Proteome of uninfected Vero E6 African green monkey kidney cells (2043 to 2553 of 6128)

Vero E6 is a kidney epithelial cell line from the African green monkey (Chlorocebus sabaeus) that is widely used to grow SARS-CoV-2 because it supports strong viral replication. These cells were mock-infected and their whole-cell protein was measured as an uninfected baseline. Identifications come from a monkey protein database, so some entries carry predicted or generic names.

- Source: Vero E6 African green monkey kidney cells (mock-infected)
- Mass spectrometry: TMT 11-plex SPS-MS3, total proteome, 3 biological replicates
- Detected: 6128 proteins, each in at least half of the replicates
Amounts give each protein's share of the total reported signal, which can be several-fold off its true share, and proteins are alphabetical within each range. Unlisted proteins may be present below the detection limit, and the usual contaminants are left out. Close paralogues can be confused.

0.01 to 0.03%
- A0A0D9QVH0, DNA polymerase delta subunit 3
- A0A0D9QYV0, RRM domain-containing protein
- A0A0D9R0K9, LRRcap domain-containing protein
- A0A0D9R1T3, Acidic leucine-rich nuclear phosphoprotein 32 family member
- A0A0D9R3P9, Protein kinase domain-containing protein
- A0A0D9R4B8, Multifunctional methyltransferase subunit TRM112-like protein
- A0A0D9R4P8, Cyclin-dependent kinases regulatory subunit
- A0A0D9R589, Small ubiquitin-related modifier
- A0A0D9R7C5, small monomeric GTPase
- A0A0D9R7U3, Ig-like domain-containing protein
- A0A0D9R8T8, Mago homolog B, exon junction complex subunit
- A0A0D9R968, WD_REPEATS_REGION domain-containing protein
- A0A0D9RE86, Sperm-associated antigen 7
- A0A0D9RHE8, MARCKS-related protein
- A0A0D9RIS5, Glutathione peroxidase 4
- A0A0D9RKR3, Large ribosomal subunit protein uL29m
- A0A0D9RM87, AMP-binding domain-containing protein
- A0A0D9RMR7, Pyruvate kinase
- A0A0D9RPI5, C3H1-type domain-containing protein
- A0A0D9RTH6, Large ribosomal subunit protein bL19m
- A0A0D9RVN8, Argininosuccinate synthase
- A0A0D9RX45, Ras-related protein Rab
- A0A0D9RX68, PC4 domain-containing protein
- A0A0D9RZG0, RNA polymerase I and III subunit D
- A0A0D9S037, SERPIN domain-containing protein
- A0A0D9S0C0, Ig-like domain-containing protein
- A0A0D9S405, Prohibitin
- A0A0D9S8X0, Protein kinase domain-containing protein
- A0A0D9S940, RRM domain-containing protein
- A0A0D9S9G7, Ribosomal protein L37
- A0A0D9S9T8, Small nuclear ribonucleoprotein G
- A0A0D9SAW6, Ribosome biogenesis protein NSA2 homolog
- A0A0D9SBZ3, Ribosomal_L6e_N domain-containing protein
- A0A0D9SCE0, Large ribosomal subunit protein eL21
- A0A0D9SD24, Ribosomal_L18e/L15P domain-containing protein
- A0A0D9SDA4, RRM domain-containing protein
- A0A0D9SDK2, Nefa_Nip30_N domain-containing protein
- AASDHPPT, Aminoadipate-semialdehyde dehydrogenase-phosphopantetheinyl transferase
- AATF, Apoptosis antagonizing transcription factor
- ABCC1, ATP binding cassette subfamily C member 1
- ABCC3, ATP binding cassette subfamily C member 3
- ABR, ABR activator of RhoGEF and GTPase
- ABRAXAS2, Abraxas 2, BRISC complex subunit
- ACAP2, ArfGAP with coiled-coil, ankyrin repeat and PH domains 2
- ACOT13, Acyl-CoA thioesterase 13
- ACOT9, Acyl-CoA thioesterase 9
- ACTR2, Actin-related protein 2
- ACY1, M20_dimer domain-containing protein
- ADK, Adenosine kinase
- ADO, 2-aminoethanethiol dioxygenase
- ADSL, Adenylosuccinate lyase
- ADSS, Adenylosuccinate synthetase isozyme 2
- AGO1, Argonaute RISC component 1
- AGO2, Protein argonaute-2
- AGPAT3, 1-acylglycerol-3-phosphate O-acyltransferase 3
- AHSA1, Activator of HSP90 ATPase activity 1
- AIDA, Axin interactor, dorsalization associated
- AKAP1, A-kinase anchoring protein 1
- AKAP9, A-kinase anchoring protein 9
- AKR7L, Aldo-keto reductase family 7 like (gene/pseudogene)
- AKT1, Non-specific serine/threonine protein kinase
- ALCAM, Activated leukocyte cell adhesion molecule
- ALDH2, Aldedh domain-containing protein
- ANAPC7, Anaphase promoting complex subunit 7
- ANKMY2, Ankyrin repeat and MYND domain containing 2
- AP1G1, AP-1 complex subunit gamma
- AP2A2, AP-2 complex subunit alpha
- AP3S1, AP complex subunit sigma
- APPBP2, Amyloid beta precursor protein binding protein 2
- ARFGAP3, ADP ribosylation factor GTPase activating protein 3
- ARHGEF12, Rho guanine nucleotide exchange factor 12
- ARMC10, Armadillo repeat containing 10
- ARMH3, Armadillo like helical domain containing 3
- ASNS, Asparagine synthetase [glutamine-hydrolyzing]
- ATG3, Autophagy-related protein 3
- ATG4B, Cysteine protease
- ATP5F1E, ATP synthase F1 subunit epsilon
- ATP5ME, ATP synthase membrane subunit e
- ATXN2, Ataxin 2
- BAIAP2, BAI1 associated protein 2
- BANF1, Barrier to autointegration factor 1
- BARD1, BRCA1 associated RING domain 1
- BCL2, BCL2 apoptosis regulator
- BCS1L, BCS1 homolog, ubiquinol-cytochrome c reductase complex chaperone
- BPGM, Phosphoglycerate mutase
- BUD23, BUD23 rRNA methyltransferase and ribosome maturation factor
- BUD31, BUD31 homolog
- BZW2, Basic leucine zipper and W2 domains 2
- C17orf49, Chromosome 17 open reading frame 49
- C18orf25, Chromosome 18 open reading frame 25
- C9orf64, Queuosine salvage protein
- CAMLG, Calcium signal-modulating cyclophilin ligand
- CAND2, Cullin associated and neddylation dissociated 2 (putative)
- CARS2, Cysteinyl-tRNA synthetase 2, mitochondrial
- CC2D1A, Coiled-coil and C2 domain containing 1A
- CC2D1B, Coiled-coil and C2 domain containing 1B
- CCDC137, Coiled-coil domain containing 137
- CCDC22, Coiled-coil domain containing 22
- CCDC43, Coiled-coil domain containing 43
- CCDC91, Coiled-coil domain containing 91
- CD63, Tetraspanin
- CD9, Tetraspanin
- CDC42BPB, CDC42 binding protein kinase beta
- CDC73, Cell division cycle 73
- CDK13, Cyclin dependent kinase 13
- CDK4, Cyclin dependent kinase 4
- CHCHD1, Coiled-coil-helix-coiled-coil-helix domain containing 1
- CHM, Rab proteins geranylgeranyltransferase component A
- CHMP2A, Charged multivesicular body protein 2A
- CHMP6, Charged multivesicular body protein 6
- CHMP7, Charged multivesicular body protein 7
- CIAO1, Probable cytosolic iron-sulfur protein assembly protein CIAO1
- CIRBP, Cold inducible RNA binding protein
- CLNS1A, Chloride nucleotide-sensitive channel 1A
- COA5, Cytochrome c oxidase assembly factor 5
- COA7, Cytochrome c oxidase assembly factor 7 (putative)
- COII, Cytochrome c oxidase subunit 2
- COMMD9, COMM domain containing 9
- COPE, Coatomer subunit epsilon
- COPS2, COP9 signalosome subunit 2
- CORO7, Coronin
- COX7A2, Cytochrome c oxidase subunit 7A2
- CPNE2, Copine 2
- CPSF4, Cleavage and polyadenylation specific factor 4
- CRABP1, Cellular retinoic acid binding protein 1
- CRABP2, Cellular retinoic acid binding protein 2
- CRELD2, Cysteine rich with EGF like domains 2
- CRYAB, Crystallin alpha B
- CSRP1, Cysteine and glycine rich protein 1
- CSTF2T, Cleavage stimulation factor subunit 2 tau variant
- CTBP1, C-terminal binding protein 1
- CTBP2, C-terminal-binding protein 2
- CTTNBP2NL, CTTNBP2 N-terminal like
- DARS2, Aspartyl-tRNA synthetase 2, mitochondrial
- DCAF13, DDB1 and CUL4 associated factor 13
- DCTD, dCMP deaminase
- DCTPP1, dCTP pyrophosphatase 1
- DCXR, Dicarbonyl and L-xylulose reductase
- DDX27, DEAD-box helicase 27
- DDX31, RNA helicase
- DDX41, DEAD-box helicase 41
- DDX51, DEAD-box helicase 51
- DERA, Deoxyribose-phosphate aldolase
- DHFR, Dihydrofolate reductase
- DHX8, DEAH-box helicase 8
- DIAPH1, Diaphanous related formin 1
- DLG5, Discs large MAGUK scaffold protein 5
- DNASE1L1, Deoxyribonuclease
- DOCK7, Dedicator of cytokinesis 7
- DYNC1LI2, Dynein light intermediate chain
- DYNC2H1, Dynein cytoplasmic 2 heavy chain 1
- DYRK1A, Dual specificity tyrosine phosphorylation regulated kinase 1A
- EAPP, E2F associated phosphoprotein
- EARS2, Glutamyl-tRNA synthetase 2, mitochondrial
- EDC3, Enhancer of mRNA decapping 3
- EDC4, Enhancer of mRNA decapping 4
- EFL1, Elongation factor like GTPase 1
- EGFR, Receptor protein-tyrosine kinase
- EHD2, EH domain containing 2
- EIF2B3, Eukaryotic translation initiation factor 2B subunit gamma
- EIF2S2, Eukaryotic translation initiation factor 2 subunit beta
- EIF3F, Eukaryotic translation initiation factor 3 subunit F
- ELP1, Elongator complex protein 1
- ELP3, Elongator complex protein 3
- ELP4, Elongator acetyltransferase complex subunit 4
- EMG1, EMG1 N1-specific pseudouridine methyltransferase
- EOGT, EGF domain specific O-linked N-acetylglucosamine transferase
- EPDR1, Ependymin related 1
- EPHB2, EPH receptor B2
- EPS15, Epidermal growth factor receptor pathway substrate 15
- ERAP1, Aminopeptidase
- ERLIN1, ER lipid raft associated 1
- ERLIN2, ER lipid raft associated 2
- ERO1A, Endoplasmic reticulum oxidoreductase 1 alpha
- EXOC3, Exocyst complex component 3
- EXOC7, Exocyst complex component 7
- FAHD1, Fumarylacetoacetate hydrolase domain containing 1
- FAM107B, Family with sequence similarity 107 member B
- FAM120A, Family with sequence similarity 120A
- FAM3C, Family with sequence similarity 3 member C
- FARSA, Phenylalanyl-tRNA synthetase subunit alpha
- FASTKD2, FAST kinase domains 2
- FBXO22, F-box protein 22
- FECH, Ferrochelatase
- FLYWCH2, FLYWCH family member 2
- FNBP1, Formin binding protein 1
- FNDC3B, Fibronectin type III domain containing 3B
- FOSL2, FOS like 2, AP-1 transcription factor subunit
- FRG1, FSHD region gene 1
- FTO, FTO alpha-ketoglutarate dependent dioxygenase
- FUS, FUS RNA binding protein
- FYTTD1, Forty-two-three domain containing 1
- G3BP1, G3BP stress granule assembly factor 1
- GABARAPL2, GABA type A receptor associated protein like 2
- GALE, UDP-glucose 4-epimerase
- GALNT7, Polypeptide N-acetylgalactosaminyltransferase
- GAPVD1, GTPase activating protein and VPS9 domains 1
- GATAD2B, GATA zinc finger domain containing 2B
- GCDH, Glutaryl-CoA dehydrogenase
- GCLC, Glutamate-cysteine ligase catalytic subunit
- GLUL, Glutamine synthetase
- GNE, Glucosamine (UDP-N-acetyl)-2-epimerase/N-acetylmannosamine kinase
- GNPAT, Dihydroxyacetone phosphate acyltransferase
- GOPC, PDZ domain-containing protein
- GOSR2, Golgi SNAP receptor complex member 2
- GPX1, Glutathione peroxidase
- GRK2, G protein-coupled receptor kinase
- GRN, Granulin precursor
- GTF3C3, General transcription factor IIIC subunit 3
- H2AFY, Core histone macro-H2A
- HAVCR1, Hepatitis A virus cellular receptor 1
- HBS1L, HBS1 like translational GTPase
- HDAC2, Histone deacetylase 2
- HIF1AN, Hypoxia inducible factor 1 subunit alpha inhibitor
- HLCS, Holocarboxylase synthetase
- HNRNPA0, Heterogeneous nuclear ribonucleoprotein A0
- HNRNPUL1, Heterogeneous nuclear ribonucleoprotein U like 1
- HPCAL1, Hippocalcin like 1
- HSD17B4, Hydroxysteroid 17-beta dehydrogenase 4
- HSF1, Heat shock transcription factor 1
- HSPA2, Heat shock protein family A (Hsp70) member 2
- HTATIP2, HIV-1 Tat interactive protein 2
- IARS2, Isoleucyl-tRNA synthetase 2, mitochondrial
- IDH3B, Isocitrate dehydrogenase
- IFI30, IFI30 lysosomal thiol reductase
- ILKAP, ILK associated serine/threonine phosphatase
- IMP4, IMP U3 small nucleolar ribonucleoprotein 4
- IMPDH1, Inosine-5'-monophosphate dehydrogenase
- INTS6, Integrator complex subunit 6
- IPO4, Importin 4
- IQGAP2, IQ motif containing GTPase activating protein 2
- IRAK4, Interleukin 1 receptor associated kinase 4
- ITCH, E3 ubiquitin-protein ligase
- ITGB2, Integrin beta
- KATNB1, Katanin p80 WD40 repeat-containing subunit B1
- KBTBD11, Kelch repeat and BTB domain containing 11
- KBTBD2, Kelch repeat and BTB domain containing 2
- KDM1A, Lysine-specific histone demethylase
- KDM3B, Lysine demethylase 3B
- KIF23, Kinesin-like protein
- KIF2C, Kinesin-like protein
- KPNA1, Importin subunit alpha
- LAD1, Ladinin-1
- LARP4, La ribonucleoprotein domain family member 4
- LASP1, LIM and SH3 protein 1
- LDAH, Lipid droplet associated hydrolase
- LIMD2, LIM domain containing 2
- LIN7C, Protein lin-7 homolog
- LMAN1, Lectin, mannose binding 1
- LRCH3, Leucine rich repeats and calponin homology domain containing 3
- LRRC40, Leucine rich repeat containing 40
- LSM4, U6 snRNA-associated Sm-like protein LSm4
- LSM7, LSM7 homolog, U6 small nuclear RNA and mRNA degradation associated
- LUC7L, LUC7 like
- LUC7L3, LUC7 like 3 pre-mRNA splicing factor
- MAD1L1, Mitotic arrest deficient 1 like 1
- MAGT1, Magnesium transporter 1
- MAP4K4, Mitogen-activated protein kinase kinase kinase kinase 4
- MAP7D3, MAP7 domain containing 3
- MBD1, Methyl-CpG binding domain protein 1
- MBD2, Methyl-CpG binding domain protein 2
- MCM5, DNA helicase
- METTL1, tRNA (guanine-N(7)-)-methyltransferase
- METTL7B, Methyltransferase like 7B
- MGARP, Mitochondria localized glutamic acid rich protein
- MGST3, Microsomal glutathione S-transferase 3
- MICU1, Mitochondrial calcium uptake 1
- MINDY3, MINDY lysine 48 deubiquitinase 3
- MIOS, Meiosis regulator for oocyte development
- MLST8, MTOR associated protein, LST8 homolog
- MON2, MON2 homolog, regulator of endosome-to-Golgi trafficking
- MPDU1, Mannose-P-dolichol utilization defect 1
- MPDZ, Multiple PDZ domain crumbs cell polarity complex component
- MPRIP, Myosin phosphatase Rho-interacting protein
- MRPL12, Mitochondrial ribosomal protein L12
- MRPL2, Mitochondrial ribosomal protein L2
- MRPL21, Mitochondrial ribosomal protein L21
- MRPL53, Mitochondrial ribosomal protein L53
- MRPS11, Mitochondrial ribosomal protein S11
- MRPS35, Mitochondrial ribosomal protein S35
- MRPS9, Mitochondrial ribosomal protein S9
- MTA2, Metastasis associated 1 family member 2
- MTHFD1L, Methylenetetrahydrofolate dehydrogenase (NADP+ dependent) 1 like
- MTHFD2, Uncharacterized protein
- MVD, Diphosphomevalonate decarboxylase
- MYD88, Myeloid differentiation primary response protein MyD88
- MYO1C, Myosin IC
- MYO5A, Myosin VA
- MYO6, Myosin VI
- MYO9B, Myosin IXB
- NAE1, NEDD8-activating enzyme E1 regulatory subunit
- NAP1L4, Nucleosome assembly protein 1 like 4
- NAT10, RNA cytidine acetyltransferase
- NCBP2, Nuclear cap-binding protein subunit 2
- NCOR2, Nuclear receptor corepressor 2
- NDUFA6, NADH dehydrogenase [ubiquinone] 1 alpha subcomplex subunit 6
- NDUFAF1, NADH:ubiquinone oxidoreductase complex assembly factor 1
- NDUFAF7, Protein arginine methyltransferase NDUFAF7
- NDUFB6, NADH:ubiquinone oxidoreductase subunit B6
- NDUFS2, NADH:ubiquinone oxidoreductase core subunit S2
- NDUFS7, NADH:ubiquinone oxidoreductase core subunit S7
- NDUFV1, NADH dehydrogenase [ubiquinone] flavoprotein 1, mitochondrial
- NDUFV3, NADH:ubiquinone oxidoreductase subunit V3
- NECAP2, NECAP endocytosis associated 2
- NEK9, NIMA related kinase 9
- NENF, Neudesin neurotrophic factor
- NEO1, Neogenin 1
- NFRKB, Nuclear factor related to kappaB binding protein
- NLE1, Notchless homolog 1
- NMRAL1, NmrA like redox sensor 1
- NOC4L, Nucleolar complex associated 4 homolog
- NOL6, Nucleolar protein 6
- NONO, NOPS domain-containing protein
- NOTCH2, Notch receptor 2
- NRDC, Nardilysin convertase
- NSFL1C, NSFL1 cofactor
- NT5C2, 5'-nucleotidase, cytosolic II
- NTMT1, N-terminal Xaa-Pro-Lys N-methyltransferase 1
- NUB1, Negative regulator of ubiquitin like proteins 1
- NUP210, Nucleoporin 210
- NXT1, Nuclear transport factor 2 like export factor 1
- OAS3, 2'-5'-oligoadenylate synthetase 3
- ODR4, Odr-4 GPCR localization factor homolog
- OGA, O-GlcNAcase
- OGFOD1, 2-oxoglutarate and iron dependent oxygenase domain containing 1
- OGT, O-linked N-acetylglucosamine (GlcNAc) transferase
- OS9, OS9 endoplasmic reticulum lectin
- PABPC1, Polyadenylate-binding protein
- PAK4, Non-specific serine/threonine protein kinase
- PAPSS2, 3'-phosphoadenosine 5'-phosphosulfate synthase 2
- PARP9, Poly(ADP-ribose) polymerase family member 9
- PCID2, PCI domain containing 2
- PCK2, Phosphoenolpyruvate carboxykinase 2, mitochondrial
- PCLAF, PCNA-associated factor
- PCYT1B, Phosphate cytidylyltransferase 1, choline, beta
- PDCD4, Programmed cell death 4
- PDHA2, Pyruvate dehydrogenase E1 component subunit alpha
- PDHX, Dihydrolipoamide acetyltransferase component of pyruvate dehydrogenase complex
- PDLIM4, PDZ and LIM domain 4
- PDPK1, 3-phosphoinositide dependent protein kinase 1
- PDPR, Pyruvate dehydrogenase phosphatase regulatory subunit
- PELP1, Proline, glutamate and leucine rich protein 1
- PHACTR4, Phosphatase and actin regulator
- PHC2, Polyhomeotic homolog 2
- PHKB, Phosphorylase b kinase regulatory subunit
- PIEZO1, Piezo-type mechanosensitive ion channel component
- PIK3C2A, Phosphatidylinositol-4-phosphate 3-kinase catalytic subunit type 2 alpha
- PLBD2, Phospholipase B-like
- PLCB4, 1-phosphatidylinositol 4,5-bisphosphate phosphodiesterase
- PLCD1, Phosphoinositide phospholipase C
- PLCG1, Phosphoinositide phospholipase C
- PLEKHA6, Pleckstrin homology domain containing A6
- PLOD1, Procollagen-lysine,2-oxoglutarate 5-dioxygenase 1
- PMVK, Phosphomevalonate kinase
- PNN, Pinin, desmosome associated protein
- POLD2, DNA polymerase delta 2, accessory subunit
- POLR1B, DNA-directed RNA polymerase subunit beta
- POLR1C, RNA polymerase I and III subunit C
- PPAN, Peter pan homolog
- PPHLN1, Periphilin 1
- PPP2R2D, Serine/threonine-protein phosphatase 2A 55 kDa regulatory subunit B
- PPP2R5E, Serine/threonine-protein phosphatase 2A 56 kDa regulatory subunit
- PRDX2, Peroxiredoxin 2
- PRDX6, Peroxiredoxin 6
- PRIM2, DNA primase large subunit
- PRKAR1B, Protein kinase cAMP-dependent type I regulatory subunit beta
- PRPF38B, Pre-mRNA processing factor 38B
- PSMB2, Proteasome subunit beta
- PSMB3, Proteasome subunit beta
- PSMB5, Proteasome subunit beta
- PSMC6, Proteasome 26S subunit, ATPase 6
- PSME2, Proteasome activator subunit 2
- PSPH, Phosphoserine phosphatase
- PTCD2, Pentatricopeptide repeat domain 2
- PTGES2, Prostaglandin E synthase 2
- PTGR1, Prostaglandin reductase 1
- PTPN1, Tyrosine-protein phosphatase non-receptor type
- PUM3, Pumilio RNA binding family member 3
- PXN, Paxillin
- PYCR3, Pyrroline-5-carboxylate reductase
- PYGO2, Pygopus family PHD finger 2
- PYM1, PYM homolog 1, exon junction complex associated factor
- QKI, QKI, KH domain containing RNA binding
- RAB35, RAB35, member RAS oncogene family
- RAB3GAP1, RAB3 GTPase activating protein catalytic subunit 1
- RAB3IP, RAB3A interacting protein
- RABEPK, Rab9 effector protein with kelch motifs
- RABGAP1, RAB GTPase activating protein 1
- RAD50, Zinc-hook domain-containing protein
- RANBP1, RanBD1 domain-containing protein
- RANBP6, RAN binding protein 6
- RARS2, Arginyl-tRNA synthetase 2, mitochondrial
- RASA1, RAS p21 protein activator 1
- RASSF2, Ras association domain family member 2
- RBM19, RNA binding motif protein 19
- RBM34, RNA binding motif protein 34
- RBM47, RNA binding motif protein 47
- RELA, RELA proto-oncogene, NF-kB subunit
- RELN, Reelin
- RGS10, Regulator of G protein signaling 10
- RHOG, Ras homolog family member G
- RHPN2, Rhophilin Rho GTPase binding protein 2
- RIPK1, Receptor interacting serine/threonine kinase 1
- RNASEH2A, Ribonuclease
- RNMT, mRNA cap guanine-N7 methyltransferase
- ROCK1, Rho-associated protein kinase
- RPA2, Replication protein A2
- RPP38, Ribonuclease P/MRP subunit p38
- RPS19BP1, Ribosomal protein S19 binding protein 1
- RPS20, Ribosomal_S10 domain-containing protein
- RRAGB, Ras related GTP binding B
- RRAS2, RAS related 2
- RSU1, Ras suppressor protein 1
- RWDD1, RWD domain containing 1
- S100A1, Protein S100
- SAP30BP, SAP30 binding protein
- SCFD1, Sec1 family domain containing 1
- SDF4, Stromal cell derived factor 4
- SEC61A1, SEC61 translocon alpha 1 subunit
- SEC63, SEC63 homolog, protein translocation regulator
- SERPINE2, Serpin family E member 2
- SERPINI1, Serpin family I member 1
- SH3D19, SH3 domain containing 19
- SH3GLB2, SH3 domain containing GRB2 like, endophilin B2
- SH3KBP1, SH3 domain containing kinase binding protein 1
- SLC25A10, Mitochondrial dicarboxylate carrier
- SLC25A12, Solute carrier family 25 member 12
- SLC2A1, Solute carrier family 2 member 1
- SLC30A1, Solute carrier family 30 member 1
- SLC4A7, Anion exchange protein
- SMAD4, Mothers against decapentaplegic homolog
- SMARCA2, SWI/SNF related, matrix associated, actin dependent regulator of chromatin, subfamily a, member 2
- SMARCAD1, Uncharacterized protein
- SNRNP40, Small nuclear ribonucleoprotein U5 subunit 40
- SNRPN, Small nuclear ribonucleoprotein-associated protein
- SNX4, Sorting nexin 4
- SNX8, Sorting nexin 8
- SPR, Sepiapterin reductase
- SRP54, Signal recognition particle 54 kDa protein
- SRP68, Signal recognition particle subunit SRP68
- STAG2, Stromal antigen 2
- STBD1, Starch binding domain 1
- STRN, Striatin
- STRN3, Striatin 3
- STX5, Syntaxin 5
- TACO1, Translational activator of cytochrome c oxidase I
- TAGLN, Transgelin
- TAPBP, TAP binding protein
- TASOR, Transcription activation suppressor
- TBC1D2B, TBC1 domain family member 2B
- TBL2, Transducin beta like 2
- TBL3, Transducin beta like 3
- TCAF1, TRPM8 channel associated factor 1
- TDRKH, Tudor and KH domain containing
- TEX30, Testis expressed 30
- TFCP2, Transcription factor CP2
- TGOLN2, Trans-golgi network protein 2
- THBS1, Thrombospondin 1
- THEM4, Thioesterase superfamily member 4
- THOC6, THO complex 6
- THUMPD3, THUMP domain containing 3
- TIGAR, TP53 induced glycolysis regulatory phosphatase
- TIMM13, Translocase of inner mitochondrial membrane 13
- TMEM199, Transmembrane protein 199
- TMEM209, Transmembrane protein 209
- TMEM214, Transmembrane protein 214
- TMF1, TATA element modulatory factor 1
- TMTC3, Transmembrane O-mannosyltransferase targeting cadherins 3
- TOM1L1, Target of myb1 like 1 membrane trafficking protein
- TRAF2, TNF receptor-associated factor
- TRAP1, TNF receptor associated protein 1
- TRIM21, Tripartite motif containing 21
- TRIM25, Tripartite motif containing 25
- TRIM32, Tripartite motif containing 32
- TRNT1, tRNA nucleotidyl transferase 1
- TRRAP, Transformation/transcription domain associated protein
- TSFM, Elongation factor Ts, mitochondrial
- TSR1, TSR1 ribosome maturation factor
- TSTA3, Tissue specific transplantation antigen P35B
- TTC27, Tetratricopeptide repeat domain 27
- TTC5, Tetratricopeptide repeat domain 5
- TUFT1, Tuftelin 1
- UBE2H, Ubiquitin conjugating enzyme E2 H
- UBE3A, Ubiquitin-protein ligase E3A
- UBQLN2, Ubiquilin 2
- UBR1, E3 ubiquitin-protein ligase
- UCHL3, Ubiquitin carboxyl-terminal hydrolase
- UNC119B, Unc-119 lipid binding chaperone B
- UQCR10, Ubiquinol-cytochrome c reductase, complex III subunit X
- UQCRC1, Ubiquinol-cytochrome c reductase core protein 1
- UROD, Uroporphyrinogen decarboxylase
- UTP4, UTP4 small subunit processome component
- VDAC1, Non-selective voltage-gated ion channel VDAC1
- VGF, VGF nerve growth factor inducible
- VPS45, Vacuolar protein sorting 45 homolog
- VPS4A, vesicle-fusing ATPase
- VPS50, VPS50 subunit of EARP/GARPII complex
- WASHC1, WASH complex subunit 1
- WDR74, WD repeat domain 74
- WDR77, WD repeat domain 77
- WWC2, WW and C2 domain containing 2
- XPNPEP1, X-prolyl aminopeptidase 1
- YAP1, Yes associated protein 1
- YLPM1, YLP motif containing 1
- ZC3H4, Zinc finger CCCH-type containing 4
- ZFP36L1, ZFP36 ring finger protein like 1
- ZMPSTE24, CAAX prenyl protease
- ZMYND8, Zinc finger MYND-type containing 8
- ZNF280C, Zinc finger protein 280C
- ZNF318, Zinc finger protein 318
- ZW10, Zw10 kinetochore protein